== A disintegrin and metalloproteinase with thrombospondin motifs 1 (ADAMTS1), Homo sapiens [Q9UHI8] ==

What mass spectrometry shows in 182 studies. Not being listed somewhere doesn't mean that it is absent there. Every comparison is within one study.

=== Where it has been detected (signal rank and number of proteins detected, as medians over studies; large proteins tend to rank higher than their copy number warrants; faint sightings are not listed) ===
* IMR-32 cells	no. 260 of 3200 (1 study)
* amniotic fluid	no. 260 of 1800 (1 study)
* semen	no. 250 of 1300 (2 studies, 140 to 360)
* MRC-5 cells	no. 580 of 5900 (1 study)
* seminal plasma	no. 180 of 460 (2 studies, 99 to 260)
* MRC-5 cells (Homo sapiens with Simian adenovirus Y25 with Severe acute respiratory syndrome coronavirus 2)	no. 830 of 5900 (1 study)
* bone marrow-derived mesenchymal stromal cells	no. 300 of 650 (1 study)
* cerebrospinal fluid	no. 320 of 760 (12 studies, middle half 280 to 510)
* SGBS preadipocytes	no. 620 of 2600 (1 study)
* 3D bone model	no. 770 of 3300 (1 study)
* renal proximal tubular epithelial cells	no. 1200 of 7500 (1 study)
* aortic endothelial cells	no. 1300 of 8600 (1 study)
* renal proximal tubular epithelial cells (Homo sapiens with BK polyomavirus)	no. 1300 of 7500 (1 study)
* soleus muscle	no. 1200 of 5800 (1 study)
* HFFF2 cells	no. 1300 of 6700 (1 study)
* SCC13 cells	no. 1000 of 4400 (1 study)
* brown adipocytes	no. 880 of 3100 (1 study)
* fibroblasts (Homo sapiens with Murine respirovirus)	no. 1500 of 7300 (1 study)
* skin fibroblasts	no. 1100 of 3900 (4 studies, 480 to 4500)
* osteoblasts	no. 1500 of 7100 (1 study)
* bronchial epithelial cells	no. 1300 of 5500 (1 study)
* aqueous humor	no. 720 of 1500 (2 studies, 660 to 780)
* cardiac endothelial cells	no. 1700 of 8400 (1 study)
* fibroblasts	no. 1600 of 7300 (3 studies, 1500 to 5300)
* mesangial cells	no. 1600 of 6800 (1 study)
* HFFF-TERT fibroblasts (Homo sapiens with human cytomegalovirus)	no. 1500 of 5800 (1 study)
* brain endothelial cells	no. 1900 of 8500 (1 study)
* trophectoderm stem cells	no. 1200 of 3000 (1 study)
* bronchial epithelial cells (Homo sapiens with Severe acute respiratory syndrome-related coronavirus)	no. 1600 of 5400 (1 study)
* endometrial stromal cells	no. 790 of 1300 (1 study)
* bronchial epithelial cells (Homo sapiens with Severe acute respiratory syndrome coronavirus 2)	no. 1600 of 5400 (1 study)
* kidney endothelial cells	no. 2100 of 8500 (1 study)
* blood outgrowth endothelial cells	no. 2000 of 8300 (1 study)
* lung endothelial cells	no. 2100 of 8500 (1 study)
* HFFF-TERT fibroblasts (Homo sapiens with Human betaherpesvirus 5)	no. 2100 of 7000 (2 studies)
* RD cells (Homo sapiens with Enterovirus A71)	no. 1300 of 2600 (1 study)
* placenta barrier model	no. 2100 of 7000 (1 study)
* sperm	no. 1800 of 5000 (5 studies, 570 to 2300)
* urine	no. 1300 of 2400 (3 studies, 770 to 1700)
* kidney tubular epithelial cells	no. 2700 of 9200 (1 study)
* proximal tubular epithelial cells	no. 2300 of 6400 (1 study)
* kidney organoids	no. 1800 of 3500 (1 study)
* urothelial cells	no. 2700 of 7500 (1 study)
* urothelial cells (Homo sapiens with BK polyomavirus)	no. 2700 of 7500 (1 study)
* dermal fibroblasts	no. 2600 of 5800 (4 studies, 690 to 3300)
* liver endothelial cells	no. 3300 of 8400 (1 study)
* bone marrow mesenchymal stem cells	no. 2700 of 5500 (2 studies)
* foreskin fibroblasts	no. 3100 of 7200 (1 study)
* HFFF-TERT fibroblasts (Homo sapiens with Vaccinia virus)	no. 3100 of 6900 (2 studies, 2800 to 3400)
* HFFF-TERT fibroblasts	no. 3200 of 6900 (2 studies, 2500 to 3900)
* cancer-associated fibroblasts	no. 3200 of 6700 (2 studies, 2600 to 3900)
* retinal pigment epithelium	no. 3400 of 7100 (1 study)
* BJ-5ta cells	no. 3300 of 6400 (1 study)
* cultured adipocytes	no. 3200 of 6000 (1 study)
* IMR-90 cells	no. 3600 of 7500 (1 study)
* LNCaP cells	no. 3300 of 6400 (2 studies, 1800 to 4900)
* HEK293 cells	no. 3600 of 7400 (10 studies, middle half 3300 to 3900)
* valve interstitial cells	no. 3600 of 7600 (1 study)
* HEK293T cells	no. 3600 of 7000 (3 studies, 3100 to 3900)
* MDA-MB-231 cells	no. 3700 of 7500 (2 studies, 2700 to 4800)
* BLM cells	no. 3800 of 7700 (1 study)
* iPSC-derived cardioids	no. 3100 of 4600 (1 study)
* TIG-3 cells	no. 3700 of 6700 (1 study)
* HFFF2 cells (Homo sapiens with Human betaherpesvirus 5)	no. 3800 of 6800 (1 study)
* SK-MEL-147 cells	no. 4200 of 8000 (1 study)
* mesenchymal stem cells	no. 4000 of 7200 (2 studies, 3100 to 4900)
* HFF-1 cells	no. 4100 of 7200 (2 studies, 2800 to 5400)
* cardiac organoids	no. 3900 of 6600 (1 study)
* keratinocytes	no. 3400 of 4900 (1 study)
* THP-1 macrophages (Homo sapiens with Vaccinia virus)	no. 4200 of 7200 (1 study)
* osteosarcoma cells	no. 4200 of 7100 (1 study)
* hepatic stellate cells	no. 4100 of 6400 (1 study)
* Flp-In T-REx 293 cells	no. 4700 of 8300 (1 study)
* fibroblasts (Homo sapiens with Human betaherpesvirus 5)	no. 4300 of 6900 (1 study)
* WM239A cells	no. 4400 of 7100 (1 study)
* lymphoma cell lines	no. 5000 of 9100 (1 study)
* K029A cells	no. 4200 of 6300 (1 study)
* cerebral organoids	no. 4200 of 6100 (1 study)
* HMC3 cells	no. 4900 of 8200 (1 study)
* kidney	no. 4300 of 6400 (1 study)
* hTERT RPE-1 cells	no. 4800 of 7800 (2 studies, 4600 to 5100)
* iPSC-derived cardiomyocytes	no. 5800 of 11000 (1 study)
* OVCAR-8 cells	no. 4500 of 6600 (1 study)
* embryonic stem cells	no. 5300 of 9000 (1 study)
* LPS141 cells	no. 5100 of 8200 (1 study)
* THP-1 macrophages	no. 4800 of 7100 (1 study)
* giant cell tumor of bone cells	no. 4800 of 7000 (1 study)
* iPSC-derived retinal pigment epithelium	no. 5000 of 7600 (1 study)
* Ewing sarcoma cells	no. 4900 of 7300 (1 study)
* embryoid bodies	no. 5500 of 9000 (1 study)
* MD55A3 cells	no. 5100 of 7700 (1 study)
* Huh7 cells	no. 5100 of 7400 (1 study)
* lentoid bodies	no. 5500 of 8700 (1 study)
* T-REx-293 cells	no. 5600 of 8900 (1 study)
* HEK293 Flp-In cells	no. 5500 of 8400 (1 study)
* Flp-In 293 cells	no. 5300 of 7700 (1 study)
* 1321N1 cells	no. 7100 of 11000 (1 study)

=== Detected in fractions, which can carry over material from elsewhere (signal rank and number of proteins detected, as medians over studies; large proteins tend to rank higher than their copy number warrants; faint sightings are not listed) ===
* HS-5 cells, culture medium	no. 54 of 1900 (1 study)
* HEK293 cells, culture medium	no. 74 of 2500 (1 study)
* keratinocytes, culture medium	no. 68 of 1400 (2 studies, 8 to 130)
* J82 cells, extracellular matrix	no. 41 of 430 (1 study)
* T24 cells, extracellular matrix	no. 65 of 880 (1 study)
* LAPC-4 cells, extracellular vesicles	no. 190 of 5600 (1 study)
* HEK293T cells, culture medium	no. 110 of 1600 (1 study)
* LNCaP cells, extracellular vesicles	no. 200 of 3800 (1 study)
* amniotic fluid, depleted of abundant proteins (Homo sapiens with Human cytomegalovirus)	no. 110 of 960 (1 study)
* MDA-MB-231 cells, culture medium	no. 160 of 1900 (2 studies, 97 to 230)
* cancer-associated fibroblasts, culture medium	no. 210 of 2300 (2 studies, 130 to 280)
* NB-19 cells, culture medium	no. 120 of 750 (1 study)
* HEK293 cells, extracellular vesicles	no. 130 of 770 (1 study)
* amniotic mesenchymal stem cells, culture medium	no. 140 of 970 (1 study)
* Kelly cells, culture medium	no. 150 of 690 (1 study)
* UM-UC-3 cells, extracellular matrix	no. 150 of 650 (1 study)
* pancreatic stellate cells, culture medium	no. 270 of 2100 (1 study)
* Expi293F cells, extracellular vesicles	no. 310 of 2900 (1 study)
* mesenchymal stromal cells, extracellular vesicles	no. 310 of 2200 (1 study)
* aqueous humor, depleted of abundant proteins	no. 160 of 530 (1 study)
* trophectoderm stem cells, extracellular vesicles	no. 340 of 2300 (1 study)
* bone marrow mesenchymal stromal cells, culture medium	no. 340 of 1900 (1 study)
* HEK293 cells, exported nanoparticle-condensate complexes	no. 410 of 2500 (1 study)
* HEK293T cells, extracellular vesicles	no. 480 of 3400 (2 studies, 240 to 730)
* fibroblasts, organelles	no. 690 of 6700 (1 study)
* keratinocytes, integrin adhesion complexes	no. 390 of 1500 (1 study)
* ASC52telo cells, extracellular vesicles	no. 650 of 3700 (1 study)
* fibroblasts, organelles (Homo sapiens with Murine respirovirus)	no. 930 of 6700 (1 study)
* glioblastoma cells, culture medium	no. 590 of 2400 (1 study)
* HUVEC, culture medium	no. 720 of 3100 (1 study)
* lung cancer cell lines, culture medium	no. 960 of 4100 (1 study)
* HBEC34-KT cells, culture medium	no. 1100 of 5000 (1 study)
* pancreatic cancer cell lines, culture medium	no. 1100 of 4100 (1 study)

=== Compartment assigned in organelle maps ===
* endoplasmic reticulum (UniProt gives secreted and extracellular space)	MRC-5 cells

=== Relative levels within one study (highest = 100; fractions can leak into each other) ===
* thyroid cancer cells 100, soft tissue cancer cell lines 72, pleura cancer cell lines 58, kidney cancer cell lines 51, down to large intestine cancer cell lines 5
* BT-549 cells 100, HCC1569 cells 84, HCC1187 cells 51, HCC1937 cells 20, down to LCC2 cells 14
* CAL-51 cells 100, MDA-MB-157 cells 58, HCC38 cells 43, SUM149PT cells 41, down to T47D cells 18
* foreskin fibroblasts 100, induced pluripotent stem cells 14, embryoid bodies 9
* foreskin fibroblasts 100, embryonic stem cells 16, embryoid bodies 15
* foreskin fibroblasts 100, embryoid bodies 27, embryonic stem cells 20
* fractions of trophectoderm stem cells: extracellular vesicles 100, whole 20, nanovesicles 2
* cancer-associated fibroblasts culture medium 100, lung cancer cell lines culture medium 43, colorectal cancer cell lines culture medium 25, pancreatic cancer cell lines culture medium 23
* GIN28 cells 100, GIN31 cells 83
* GIN31 cells membranes 100, GIN28 cells membranes 85

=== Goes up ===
* osteogenic induction for 14 days vs growth medium (day 0), mock control cells — human ASC/TERT1 adipose-derived mesenchymal stem cells carrying an empty vector — 5.4-fold (n=3)
* osteogenic induction for 14 days vs growth medium (day 0), control shRNA cells — human ASC/TERT1 adipose-derived mesenchymal stem cells carrying a control shRNA vector — 3.6-fold (n=3)
* active MSC-EV preparations vs platelet lysate EV control — extracellular vesicles from conditioned medium of human bone marrow mesenchymal stromal cells vs extracellular vesicles prepared from unconditioned platelet lysate-supplemented culture medium — 20-fold (n=3)
* 1% O2 for 24 h then 24 h normoxia vs healthy normoxia — choroid plexus organoids grown from a human stem cell line — 2.4-fold (n=9)
* cysteine vs untreated — human cultured cells — 4.4-fold (n=3)
* embryoid body differentiation vs undifferentiated stem cells — embryoid bodies differentiated from human HS980 embryonic stem cells vs human HS980 embryonic stem cells — 1.4-fold (n=3)
* UVA irradiation (7 days) vs unirradiated — primary normal human epidermal keratinocytes (NHEK) expanded in culture — quantified only in UVA 7 d (n=3)
* ATTR amyloidosis vs AL amyloidosis — formalin-fixed paraffin-embedded endomyocardial biopsies from human heart — 2.5-fold (n=28)
* KRAS G12D vs wild-type KRAS expression — human HEK293 Flp-In T-REx cells with tetracycline-induced KRAS-APEX2 fusion — 1.6-fold (n=3)
* ferric ammonium citrate vs vehicle — human HEK-293 cells — 1.6-fold (n=3)
* COX6B1 knockout vs wild type — human HEK293 cells — 3-fold (n=3)
* OX40L overexpression vs wild type — human HEK293T cells — 2.4-fold (n=4)
* chronic heat stress 39 °C for 4 days vs 37 °C, wild type — human HEK293T cells — 2.1-fold (n=3)
* chronic heat stress 39 °C for 1 day vs 37 °C, Hsp90α knockout — human HEK293T cells — 1.7-fold (n=3)
* chronic heat stress 39 °C for 1 day vs 37 °C, Hsp90β knockout — human HEK293T cells — 1.9-fold (n=3)
* MG132 vs DMSO in complete medium — human HEK293T cells — 2-fold (n=4)
* LYSET knockout vs wild type — lysosomes purified from human HEK293T cells — 9.1-fold (n=3)
* simvastatin (25 µM, 48 h) vs vehicle control — human HepG2 cells — quantified only in simvastatin (n=3, technical repeats)
* MG132 (from 2 h after infection) vs no MG132, in vaccinia virus infection at 12 h — human HFFF-TERT fibroblasts — 2-fold (n=3)
* narciclasine (24 h) vs DMSO — human HMC3 microglial cells — 2.2-fold (n=3)
* 6 h (S phase) vs 0 h after release from palbociclib arrest — human hTERT-RPE-1 cells synchronised with palbociclib — 1.3-fold (n=2)
* 10 mM FAC with copper vs untreated — human Huh7 hepatoma cells — 1.6-fold (n=4)
* day 60 vs day 5 of maturation, cTnC D65A mutant — human iPSC-derived cardiomyocytes — 6.3-fold (n=3)
* pitavastatin (24 h) vs DMSO, in LacZ-expressing cells — chronically BRAF-inhibitor adapted human K029A melanoma cells — 1.4-fold (n=3)
* hypoxia (1% O2, 48 h) vs normoxia at day 20 — iPSC-derived kidney organoids at day 20 of differentiation — 2.5-fold (n=4)
* 10 nM R1881 vs ethanol vehicle — human LNCaP cells grown in charcoal-stripped serum medium — 4.7-fold (n=3)
* palbociclib (7 days) vs DMSO, in serum-containing medium — human MDA-MB-231 breast cancer cells — 2.7-fold (n=2)
* palbociclib (7 days) vs DMSO, serum-free medium for the last 24 h — human MDA-MB-231 breast cancer cells — 1.7-fold (n=3)
* compound T (48 h) vs DMSO — human PC3 cells — 2.7-fold (n=3)
* palbociclib alone (enlarged) vs palbociclib plus Torin1 for 6 days — human RPE1 cells arrested in G1 with palbociclib — 1.9-fold (n=3)
* 10 µM TBBPA vs DMSO (8 days) — in vitro differentiated human SGBS adipocytes — 2.1-fold (n=4)
* retinoic acid then retinoic acid plus TPA in 10% FBS for 6 days vs undifferentiated — human SH-SY5Y neuroblastoma cells — 2.4-fold (n=3)
* retinoic acid then retinoic acid plus TPA in 3% FBS for 6 days vs undifferentiated — human SH-SY5Y neuroblastoma cells — 2-fold (n=3)
* 3D culture vs 2D culture — human SK-HEP-1 hepatocellular carcinoma cells — 2.6-fold (n=4)
* MVA infection (4 h) vs mock-infected (4 h) — PMA-differentiated human THP-1 macrophages — 1.4-fold (n=2)
* MVA infection (12 h) vs mock-infected (12 h) — PMA-differentiated human THP-1 macrophages — 1.7-fold (n=2)
* MVA infection with cytosine arabinoside (12 h) vs mock-infected (12 h) — PMA-differentiated human THP-1 macrophages — 1.7-fold (n=2)
* laminar shear stress vs static — human umbilical vein endothelial cells (HUVEC) cultured under flow or static conditions — 3.1-fold (n=4)
* laminar vs oscillatory shear stress — human umbilical vein endothelial cells (HUVEC) cultured under flow or static conditions — 3.7-fold (n=4)

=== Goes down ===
* about 31-33 weeks vs about 20 weeks of gestation — albumin-depleted amniotic fluid from pregnant women — 1.6-fold (n=7)
* 0.1% blood spike-in vs no blood — cerebrospinal fluid from human donors — 2.6-fold (n=4)
* 1% blood spike-in vs no blood — cerebrospinal fluid from human donors — 46-fold (n=4)
* STM METTL3 inhibitor vs DMSO — secreted proteins in conditioned medium of cultured human cells — 1.6-fold (n=4)
* embryoid bodies vs iPSCs — embryoid bodies differentiated from human hi12 iPSCs vs human hi12 induced pluripotent stem cells — 1.5-fold (n=3)
* Sendai virus infection vs uninfected — subcellular fractions of human fibroblast cells — 1.6-fold (n=3)
* Sendai virus (8 h) vs uninfected — human fibroblast cells — 1.4-fold (n=2)
* hypoxia (1% O2, 1 week) vs normoxia (21% O2) — human HEK293 wild-type cells — 1.6-fold (n=3)
* doxycycline-induced SPG7 E409Q vs uninduced (DMSO) — human HEK cells with inducible His-tagged SPG7 — 1.6-fold (n=5)
* ATPAF1, ATPAF2 and FMC1 triple knockout vs wild type — mitoplasts from human HEK293 cells — 1.7-fold (n=2)
* HCMV infection (48 h) vs mock, in wild-type cells — human HFF-1 foreskin fibroblasts — 2.4-fold (n=4)
* HCMV infection (72 h) vs mock, in wild-type cells — human HFF-1 foreskin fibroblasts — 3.8-fold (n=4)
* HCMV infection (48 h) vs mock, in ZAP knockout cells — human HFF-1 foreskin fibroblasts — quantified only in KO mock 48h (n=4)
* HCMV infection (72 h) vs mock, in ZAP knockout cells — human HFF-1 foreskin fibroblasts — 4.3-fold (n=4)
* MVA infection (4 h) vs mock-infected — human HFFF-TERT telomerase-immortalised foreskin fibroblasts — 1.4-fold (n=2)
* MVA infection (8 h) vs mock-infected — human HFFF-TERT telomerase-immortalised foreskin fibroblasts — 1.7-fold (n=2)
* MVA infection (12 h) vs mock-infected — human HFFF-TERT telomerase-immortalised foreskin fibroblasts — 1.7-fold (n=2)
* DMAG-17 (3 days) vs untreated — proliferative early-passage human IMR90 lung fibroblasts — 3.2-fold (n=3)
* hydrogen peroxide (2 h, lysed 24 h later) vs untreated — proliferative early-passage human IMR90 lung fibroblasts — 2-fold (n=3)
* 8 uM Bortezomib (4 h) vs untreated, proliferative cells — human IMR90 lung fibroblasts — 1.9-fold (n=4)
* 8 uM Bortezomib (4 h) vs untreated, senescent cells — human IMR90 lung fibroblasts — 2.3-fold (n=4)
* day 7 of neuronal induction vs undifferentiated iPSCs — human iPSC-derived cells carrying doxycycline-inducible NGN2, cultured feeder-free — quantified only in iPSC (n=3)
* day 14 of neuronal induction vs undifferentiated iPSCs — human iPSC-derived cells carrying doxycycline-inducible NGN2, cultured feeder-free — quantified only in iPSC (n=3)
* iPSC 201B7 vs parental dermal fibroblasts — human induced pluripotent stem cells 201B7 vs human dermal fibroblasts HDF1388 in culture — quantified only in Fibroblasts (n=3)
* IFN-γ (48 h) vs no IFN-γ, both with negative control siRNA — human NCI-H1944 lung adenocarcinoma cells — 1.3-fold (n=3)
* SHP099 vs DMSO — conditioned medium of human pancreatic stellate cells — 2-fold (n=3)
* interleukin-6 plus diclofenac vs interleukin-6 alone (6 h) — primary human hepatocytes in culture — 6-fold (n=3)
* 12 h after enzymatic dissociation vs undissociated monolayer — human induced pluripotent stem cell-derived retinal pigment epithelium monolayers — 1.6-fold (n=3)
* 48 h after enzymatic dissociation vs undissociated monolayer — human induced pluripotent stem cell-derived retinal pigment epithelium monolayers — 2.1-fold (n=3)
* 10 µM TBBPS vs DMSO (4 days) — in vitro differentiated human SGBS adipocytes — 1.6-fold (n=4)
* 10 µM TCBPS vs DMSO (4 days) — in vitro differentiated human SGBS adipocytes — 1.5-fold (n=4)
* 10 µM TBBPS vs DMSO (8 days) — in vitro differentiated human SGBS adipocytes — 1.5-fold (n=4)
* BAP1 overexpression vs control — trophoblast organoids derived from human trophoblast stem cells — 1.8-fold (n=3)

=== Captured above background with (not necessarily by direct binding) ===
* AHA-labeled newly synthesized protein enrichment vs methionine-only negative control, both untreated — newly synthesized proteins enriched by click chemistry from culture medium of human A375 melanoma cells — quantified only in AHA control (n=4)
* RP11-433J24.5 microprotein pull-down vs FLAG control — anti-FLAG pull-downs from human cells expressing FLAG-tagged constructs — quantified only in RP11-433J24.5 bait (n=3)
* UXT BioID vs EGFP BioID, with FBS — streptavidin pull-downs of BioID-labelled proteins from human Flp-In T-REx 293 cells — quantified only in UXT FBS (n=3)
* wild-type GCase pull-down vs empty vector control — anti-FLAG pull-downs from human Flp-In T-REx HEK293 cells inducibly expressing V5-FLAG-tagged GCase or empty vector — 5.5-fold (n=2)
* E326K GCase pull-down vs empty vector control — anti-FLAG pull-downs from human Flp-In T-REx HEK293 cells inducibly expressing V5-FLAG-tagged GCase or empty vector — 3.6-fold (n=2)
* L444P GCase pull-down vs empty vector control — anti-FLAG pull-downs from human Flp-In T-REx HEK293 cells inducibly expressing V5-FLAG-tagged GCase or empty vector — 5-fold (n=2)
* GFP-NRBP1 pull-down vs wild-type cells (no GFP), both treated with 0.5 M sorbitol for 30 min — anti-GFP pull-downs from human HEK293 cells — 2-fold (n=5, technical repeats)
* TMEM192-3xHA vs TMEM192-2xFLAG IP, in parental cells — lysosome immunoprecipitations from human 293T cells expressing tagged TMEM192 — quantified only in PAR HA LysoIP (n=4)
* biotinylated glycoproteins vs non-biotinylated background, parental cells — culture medium of human 293T cells — 9.9-fold (n=4)
* biotinylated glycoproteins vs non-biotinylated background, TECPR2 mutant cells — culture medium of human 293T cells — 5.5-fold (n=4)
* GPER1-APEX2 proximity labelling vs APEX2-NES control — streptavidin pull-downs of biotinylated proteins from human HEK293T cells transiently expressing APEX2 fusion proteins — 56-fold (n=3)
* GPER1-APEX2 with estradiol vs APEX2-NES control — streptavidin pull-downs of biotinylated proteins from human HEK293T cells transiently expressing APEX2 fusion proteins — 54-fold (n=3)
* PRICKLE2 miniTurboID vs miniTurboID alone — streptavidin pull-downs of biotinylated proteins from human HEK293 T-REx cells expressing miniTurboID-V5 — 4-fold (n=5)
* BirA-YAP pull-down vs BirA empty — streptavidin BioID pull-downs from human LX-2 hepatic stellate cells — quantified only in BirA-YAP (n=3)
* BirA-TAZ pull-down vs BirA empty — streptavidin BioID pull-downs from human LX-2 hepatic stellate cells — quantified only in BirA-TAZ (n=3)

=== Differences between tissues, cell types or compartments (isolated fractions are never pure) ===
* CAF secretome vs colorectal cancer cell secretome — Homo sapiens culture medium — 4.3-fold higher (n=9)
* extracellular vesicles vs input CSF — Homo sapiens cerebrospinal fluid — 3.1-fold lower (n=2, technical repeats)
* fibroblasts vs iPSCs — Homo sapiens — 6.7-fold higher (n=3)
* foreskin fibroblasts vs H9 embryonic stem cells — Homo sapiens — 6.3-fold higher (n=3)
* foreskin fibroblasts vs HS980 embryonic stem cells — Homo sapiens — 5.1-fold higher (n=3)
* nuclear fraction vs cytoplasmic fraction — Homo sapiens HEK293F cells — 2.8-fold higher (n=4)
* extracellular vesicles vs whole cell lysate — Homo sapiens trophectoderm stem cells — 5.4-fold higher (n=6)